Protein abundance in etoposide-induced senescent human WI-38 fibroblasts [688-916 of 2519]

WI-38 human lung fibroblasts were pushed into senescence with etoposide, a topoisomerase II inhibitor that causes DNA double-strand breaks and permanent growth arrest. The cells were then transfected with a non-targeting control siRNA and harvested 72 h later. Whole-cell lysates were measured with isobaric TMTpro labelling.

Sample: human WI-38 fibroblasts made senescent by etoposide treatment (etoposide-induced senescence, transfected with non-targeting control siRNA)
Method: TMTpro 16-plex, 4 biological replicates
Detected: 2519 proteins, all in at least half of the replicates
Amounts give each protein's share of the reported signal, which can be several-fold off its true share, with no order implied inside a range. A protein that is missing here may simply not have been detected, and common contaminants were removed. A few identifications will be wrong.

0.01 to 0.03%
Alpha-adducin (ADD1) [P35611]; Adenosine kinase (ADK) [P55263]; Afamin (AFM) [P43652]; Activator of 90 kDa heat shock protein ATPase homolog 1 (AHSA1) [O95433]; Aldo-keto reductase family 1 member A1 (AKR1A1) [P14550]; Angiopoietin-related protein 4 (ANGPTL4) [Q9BY76]; AP-1 complex subunit beta-1 (AP1B1) [Q10567]; AP-1 complex subunit gamma-1 (AP1G1) [O43747].
AP-1 complex subunit mu-1 (AP1M1) [Q9BXS5]; AP-3 complex subunit delta-1 (AP3D1) [O14617]; Acylamino-acid-releasing enzyme (APEH) [P13798]; Adenine phosphoribosyltransferase (APRT) [P07741]; ADP-ribosylation factor 6 (ARF6) [P62330]; ADP-ribosylation factor-like protein 8B (ARL8B) [Q9NVJ2]; Endoplasmic reticulum transmembrane helix translocase (ATP13A1) [Q9HD20]; ATP synthase peripheral stalk subunit b, mitochondrial (ATP5PB) [P24539].
Branched-chain-amino-acid aminotransferase, cytosolic (BCAT1) [P54687]; Flavin reductase (NADPH) (BLVRB) [P30043]; Calcyclin-binding protein (CACYBP) [Q9HB71]; Multifunctional protein CAD (CAD) [P27708]; Adenylyl cyclase-associated protein 2 (CAP2) [P40123]; Caprin-1 (CAPRIN1) [Q14444]; Caveolae-associated protein 3 (CAVIN3) [Q969G5]; PAT complex subunit CCDC47 (CCDC47) [Q96A33].
CD109 antigen (CD109) [Q6YHK3]; CD81 antigen (CD81) [P60033]; MICOS complex subunit MIC19 (CHCHD3) [Q9NX63]; Charged multivesicular body protein 1b (CHMP1B) [Q7LBR1]; Cysteine and histidine-rich domain-containing protein 1 (CHORDC1) [Q9UHD1]; COP9 signalosome complex subunit 2 (COPS2) [P61201]; Copine-3 (CPNE3) [O75131]; Cartilage-associated protein (CRTAP) [O75718].
Quinone oxidoreductase (CRYZ) [Q08257]; Exportin-2 (CSE1L) [P55060]; C-terminal-binding protein 1 (CTBP1) [Q13363]; Collagen triple helix repeat-containing protein 1 (CTHRC1) [Q96CG8]; Catenin delta-1 (CTNND1) [O60716]; Lysosomal protective protein (CTSA) [P10619]; NADH-cytochrome b5 reductase 1 (CYB5R1) [Q9UHQ9]; ATP-dependent RNA helicase DDX19B (DDX19B) [Q9UMR2].
2,4-dienoyl-CoA reductase [(3E)-enoyl-CoA-producing], mitochondrial (DECR1) [Q16698]; ATP-dependent RNA helicase DHX15 (DHX15) [O43143]; DnaJ homolog subfamily B member 11 (DNAJB11) [Q9UBS4]; DnaJ homolog subfamily C member 3 (DNAJC3) [Q13217]; Cytoplasmic dynein 1 intermediate chain 2 (DYNC1I2) [Q13409]; Cytoplasmic dynein 1 light intermediate chain 2 (DYNC1LI2) [O43237]; Epidermal growth factor receptor (EGFR) [P00533]; Eukaryotic translation initiation factor 3 subunit I (EIF3I) [Q13347].
Eukaryotic translation initiation factor 4B (EIF4B) [P23588]; Eukaryotic translation initiation factor 4E (EIF4E) [P06730]; Eukaryotic translation initiation factor 4 gamma 2 (EIF4G2) [P78344]; ER membrane protein complex subunit 1 (EMC1) [Q8N766]; Echinoderm microtubule-associated protein-like 4 (EML4) [Q9HC35]; Gamma-enolase (ENO2) [P09104]; Ephrin type-A receptor 2 (EPHA2) [P29317]; Epoxide hydrolase 1 (EPHX1) [P07099].
Endoplasmic reticulum resident protein 29 (ERP29) [P30040]; Coagulation factor X (F10) [P00742]; Coagulation factor XIII A chain (F13A1) [P00488]; Protein NOXP20 (FAM114A1) [Q8IWE2]; Prolyl endopeptidase FAP (FAP) [Q12884]; Phenylalanine--tRNA ligase alpha subunit (FARSA) [Q9Y285]; Fumarate hydratase, mitochondrial (FH) [P07954]; Peptidyl-prolyl cis-trans isomerase FKBP4 (FKBP4) [Q02790].
RNA-binding protein FXR1 (FXR1) [P51114]; Ras GTPase-activating protein-binding protein 1 (G3BP1) [Q13283]; Ras GTPase-activating protein-binding protein 2 (G3BP2) [Q9UN86]; Polypeptide N-acetylgalactosaminyltransferase 2 (GALNT2) [Q10471]; Lysosomal acid glucosylceramidase (GBA1) [P04062]; Guanylate-binding protein 1 (GBP1) [P32455]; ATPase GET3 (GET3) [O43681]; Beta-galactosidase (GLB1) [P16278].
Golgi apparatus protein 1 (GLG1) [Q92896]; Glutaredoxin-3 (GLRX3) [O76003]; Ganglioside GM2 activator (GM2A) [P17900]; Guanine nucleotide-binding protein subunit alpha-11 (GNA11) [P29992]; Guanine nucleotide-binding protein G(s) subunit alpha isoforms XLas (GNAS) [Q5JWF2]; Guanine nucleotide-binding protein G(I)/G(S)/G(T) subunit beta-1 (GNB1) [P62873]; Golgi reassembly-stacking protein 2 (GORASP2) [Q9H8Y8]; Transmembrane glycoprotein NMB (GPNMB) [Q14956].
Probable glutathione peroxidase 8 (GPX8) [Q8TED1]; Glyoxylate reductase/hydroxypyruvate reductase (GRHPR) [Q9UBQ7]; Glutathione reductase, mitochondrial (GSR) [P00390]; Histone H1.0 (H1-0) [P07305]; Hydroxymethylglutaryl-CoA lyase, mitochondrial (HMGCL) [P35914]; Heme oxygenase 2 (HMOX2) [P30519]; Heterogeneous nuclear ribonucleoprotein A0 (HNRNPA0) [Q13151]; Heterogeneous nuclear ribonucleoprotein D-like (HNRNPDL) [O14979].
Heterogeneous nuclear ribonucleoprotein H3 (HNRNPH3) [P31942]; Heterochromatin protein 1-binding protein 3 (HP1BP3) [Q5SSJ5]; 3-hydroxyacyl-CoA dehydrogenase type-2 (HSD17B10) [Q99714]; Very-long-chain 3-oxoacyl-CoA reductase (HSD17B12) [Q53GQ0]; Isoleucine--tRNA ligase, mitochondrial (IARS2) [Q9NSE4]; Isocitrate dehydrogenase [NADP], mitochondrial (IDH2) [P48735]; Gamma-interferon-inducible protein 16 (IFI16) [Q16666]; Insulin-like growth factor 2 mRNA-binding protein 2 (IGF2BP2) [Q9Y6M1].
Cation-independent mannose-6-phosphate receptor (IGF2R) [P11717]; Insulin-like growth factor-binding protein 2 (IGFBP2) [P18065]; Importin-5 (IPO5) [O00410]; Integrin alpha-V (ITGAV) [P06756]; Lysine--tRNA ligase (KARS1) [Q15046]; Laminin subunit gamma-1 (LAMC1) [P11047]; La-related protein 1 (LARP1) [Q6PKG0]; LIM and senescent cell antigen-like-containing domain protein 1 (LIMS1) [P48059].
Lipoma-preferred partner (LPP) [Q93052]; Putative RNA-binding protein Luc7-like 2 (LUC7L2) [Q9Y383]; Lumican (LUM) [P51884]; Membrane-bound acylglycerophosphatidylinositol O-acyltransferase MBOAT7 (MBOAT7) [Q96N66]; NADP-dependent malic enzyme (ME1) [P48163]; Matrix metalloproteinase-14 (MMP14) [P50281]; Cytochrome c oxidase subunit 2 (MT-CO2) [P00403]; Protein LYRIC (MTDH) [Q86UE4].
Unconventional myosin-XVIIIa (MYO18A) [Q92614]; Unconventional myosin-VI (MYO6) [Q9UM54]; N-alpha-acetyltransferase 15, NatA auxiliary subunit (NAA15) [Q9BXJ9]; N-acetyl-D-glucosamine kinase (NAGK) [Q9UJ70]; Nucleosome assembly protein 1-like 1 (NAP1L1) [P55209]; Nucleosome assembly protein 1-like 4 (NAP1L4) [Q99733]; Nck-associated protein 1 (NCKAP1) [Q9Y2A7]; BOS complex subunit NCLN (NCLN) [Q969V3].
Protein NDRG1 (NDRG1) [Q92597]; NADH dehydrogenase [ubiquinone] 1 alpha subcomplex subunit 9, mitochondrial (NDUFA9) [Q16795]; NADH-ubiquinone oxidoreductase 75 kDa subunit, mitochondrial (NDUFS1) [P28331]; NAD(P) transhydrogenase, mitochondrial (NNT) [Q13423]; Neuroplastin (NPTN) [Q9Y639]; NSFL1 cofactor p47 (NSFL1C) [Q9UNZ2]; Nuclear migration protein nudC (NUDC) [Q9Y266]; Nuclear transport factor 2 (NUTF2) [P61970].
Ornithine aminotransferase, mitochondrial (OAT) [P04181]; 2-oxoglutarate dehydrogenase complex component E1 (OGDH) [Q02218]; Ubiquitin thioesterase OTUB1 (OTUB1) [Q96FW1]; Serine/threonine-protein kinase OSR1 (OXSR1) [O95747]; Protein kinase C and casein kinase substrate in neurons protein 2 (PACSIN2) [Q9UNF0]; Bifunctional phosphoribosylaminoimidazole carboxylase/phosphoribosylaminoimidazole succinocarboxamide synthetase (PAICS) [P22234]; Alpha-parvin (PARVA) [Q9NVD7]; Poly(rC)-binding protein 2 (PCBP2) [Q15366].
Protein-L-isoaspartate(D-aspartate) O-methyltransferase (PCMT1) [P22061]; Pyruvate dehydrogenase E1 component subunit beta, mitochondrial (PDHB) [P11177]; Protein disulfide-isomerase A5 (PDIA5) [Q14554]; Profilin-2 (PFN2) [P35080]; Membrane-associated progesterone receptor component 2 (PGRMC2) [O15173]; Phosphatidylinositol 5-phosphate 4-kinase type-2 alpha (PIP4K2A) [P48426]; Serine/threonine-protein phosphatase PP1-beta catalytic subunit (PPP1CB) [P62140]; Protein phosphatase 1 regulatory subunit 7 (PPP1R7) [Q15435].
Serine/threonine-protein phosphatase 2A catalytic subunit alpha isoform (PPP2CA) [P67775]; Protein phosphatase 3 catalytic subunit alpha (PPP3CA) [Q08209]; Lysosomal Pro-X carboxypeptidase (PRCP) [P42785]; cAMP-dependent protein kinase catalytic subunit alpha (PRKACA) [P17612]; Pre-mRNA-processing factor 19 (PRPF19) [Q9UMS4]; Pre-mRNA-processing-splicing factor 8 (PRPF8) [Q6P2Q9]; Protein PRRC1 (PRRC1) [Q96M27]; Phosphoserine aminotransferase (PSAT1) [Q9Y617].
Proteasome subunit beta type-1 (PSMB1) [P20618]; Proteasome subunit beta type-4 (PSMB4) [P28070]; Proteasome subunit beta type-7 (PSMB7) [Q99436]; 26S proteasome regulatory subunit 10B (PSMC6) [P62333]; 26S proteasome non-ATPase regulatory subunit 14 (PSMD14) [O00487]; 26S proteasome non-ATPase regulatory subunit 4 (PSMD4) [P55036]; 26S proteasome non-ATPase regulatory subunit 8 (PSMD8) [P48556]; Proteasome activator complex subunit 2 (PSME2) [Q9UL46].
Peroxidasin homolog (PXDN) [Q92626]; Glutamine--tRNA ligase (QARS1) [P47897]; Rab11 family-interacting protein 5 (RAB11FIP5) [Q9BXF6]; Ras-related protein Rab-14 (RAB14) [P61106]; Ras-related protein Rab-3B (RAB3B) [P20337]; Ras-related protein Rab-6A (RAB6A) [P20340]; Ras-related protein Ral-A (RALA) [P11233]; Rap1 GTPase-GDP dissociation stimulator 1 (RAP1GDS1) [P52306].
Histone-binding protein RBBP4 (RBBP4) [Q09028]; Reticulocalbin-1 (RCN1) [Q15293]; Regulator of microtubule dynamics protein 1 (RMDN1) [Q96DB5]; E3 ubiquitin-protein ligase RNF213 (RNF213) [Q63HN8]; Large ribosomal subunit protein eL27 (RPL27) [P61353]; Large ribosomal subunit protein eL28 (RPL28) [P46779]; Small ribosomal subunit protein eS12 (RPS12) [P25398]; Small ribosomal subunit protein eS19 (RPS19) [P39019].
Ribosomal L1 domain-containing protein 1 (RSL1D1) [O76021]; RNA transcription, translation and transport factor protein (RTRAF) [Q9Y224]; Protein S100-A11 (S100A11) [P31949]; Protein S100-A9 (S100A9) [P06702]; SUMO-activating enzyme subunit 1 (SAE1) [Q9UBE0]; Secernin-1 (SCRN1) [Q12765]; Protein SEC13 homolog (SEC13) [P55735]; Protein transport protein Sec61 subunit alpha isoform 1 (SEC61A1) [P61619].
Semaphorin-7A (SEMA7A) [O75326]; SERPINE1 mRNA-binding protein 1 (SERBP1) [Q8NC51]; Splicing factor 3B subunit 3 (SF3B3) [Q15393]; Sideroflexin-3 (SFXN3) [Q9BWM7]; N-sulphoglucosamine sulphohydrolase (SGSH) [P51688]; SH3 domain-binding glutamic acid-rich-like protein 3 (SH3BGRL3) [Q9H299]; Tricarboxylate transport protein, mitochondrial (SLC25A1) [P53007]; Spermine synthase (SMS) [P52788].
U1 small nuclear ribonucleoprotein 70 kDa (SNRNP70) [P08621]; Sorting nexin-1 (SNX1) [Q13596]; Sorting nexin-6 (SNX6) [Q9UNH7]; C-Jun-amino-terminal kinase-interacting protein 4 (SPAG9) [O60271]; SPARC (SPARC) [P09486]; Signal recognition particle subunit SRP54 (SRP54) [P61011]; Signal recognition particle subunit SRP72 (SRP72) [O76094]; Serine/arginine-rich splicing factor 1 (SRSF1) [Q07955].
Serine/arginine-rich splicing factor 2 (SRSF2) [Q01130]; Serine/arginine-rich splicing factor 4 (SRSF4) [Q08170]; Translocon-associated protein subunit alpha (SSR1) [P43307]; Translocon-associated protein subunit delta (SSR4) [P51571]; Syntaxin-12 (STX12) [Q86Y82]; Succinate--CoA ligase [ADP/GDP-forming] subunit alpha, mitochondrial (SUCLG1) [P53597]; Switch-associated protein 70 (SWAP70) [Q9UH65]; Tubulin-folding cofactor B (TBCB) [Q99426].
V-type proton ATPase 116 kDa subunit a 3 (TCIRG1) [Q13488]; Thrombospondin-4 (THBS4) [P35443]; Thy-1 membrane glycoprotein (THY1) [P04216]; Transmembrane emp24 domain-containing protein 9 (TMED9) [Q9BVK6]; Transportin-1 (TNPO1) [Q92973]; Tensin-1 (TNS1) [Q9HBL0]; Mitochondrial import receptor subunit TOM70 (TOMM70) [O94826]; Tropomyosin beta chain (TPM2) [P07951].
Tripeptidyl-peptidase 1 (TPP1) [O14773]; TRIO and F-actin-binding protein (TRIOBP) [Q9H2D6]; Tubulin beta-3 chain (TUBB3) [Q13509]; Twinfilin-2 (TWF2) [Q6IBS0]; Thioredoxin-like protein 1 (TXNL1) [O43396]; Splicing factor U2AF 65 kDa subunit (U2AF2) [P26368]; SUMO-activating enzyme subunit 2 (UBA2) [Q9UBT2]; Ubiquitin-like modifier-activating enzyme 6 (UBA6) [A0AVT1].
Ubiquitin-associated protein 2-like (UBAP2L) [Q14157]; Ubiquitin-conjugating enzyme E2 variant 1 (UBE2V1) [Q13404]; Regulator of nonsense transcripts 1 (UPF1) [Q92900]; Xaa-Pro aminopeptidase 1 (XPNPEP1) [Q9NQW7]; Exportin-1 (XPO1) [O14980].